CELE_F15E6.3 RNA binding protein in Caenorhabditis elegans

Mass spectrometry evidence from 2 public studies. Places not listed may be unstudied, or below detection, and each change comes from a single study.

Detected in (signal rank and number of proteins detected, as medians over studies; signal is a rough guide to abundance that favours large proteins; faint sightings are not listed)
* whole body [#2900 of 4900 (2 studies, 2300 to 3500)]

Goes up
* daf-2(e1370) vs wild type, both at day 15 of adulthood — whole adult C. elegans worms — 10-fold (n=4)
* ncl-1 RNAi vs control RNAi at adult day 2 — whole adult Caenorhabditis elegans worms fed E. coli HT115 — 1.7-fold (n=5)
* adult day 12 vs adult day 2, both control RNAi — whole adult Caenorhabditis elegans worms fed E. coli HT115 — 10-fold (n=5)

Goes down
* day 5 vs day 1 of adulthood, wild type — whole adult C. elegans worms — 18-fold (n=4)
* day 15 vs day 1 of adulthood, wild type — whole adult C. elegans worms — 6.9-fold (n=4)
* tif-1A RNAi vs control RNAi at adult day 12 — whole adult Caenorhabditis elegans worms fed E. coli HT115 — 1.9-fold (n=5)
* ncl-1 RNAi vs control RNAi at adult day 6 — whole adult Caenorhabditis elegans worms fed E. coli HT115 — 1.8-fold (n=5)
* ncl-1 RNAi vs control RNAi at adult day 12 — whole adult Caenorhabditis elegans worms fed E. coli HT115 — 1.6-fold (n=5)